Title: PDZ domain-containing RING finger protein 4 (PDZRN4), Homo sapiens

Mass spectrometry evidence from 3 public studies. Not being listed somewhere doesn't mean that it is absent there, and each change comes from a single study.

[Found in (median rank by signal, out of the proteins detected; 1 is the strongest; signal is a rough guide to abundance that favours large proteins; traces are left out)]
- Merkel cell carcinoma xenograft tumor (Homo sapiens with Mus musculus): no. 1700 of 11000 (1 study)

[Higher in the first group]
- ancestral SARS-CoV-2 (3 days) vs not infected, in human Calu-3 lung adenocarcinoma cells: 1.4x (n=3)
- 14 days of differentiation (PBS) vs undifferentiated, in human neural stem cells differentiated in culture for 14 days vs human neural stem cells in culture: 2.2x (n=3)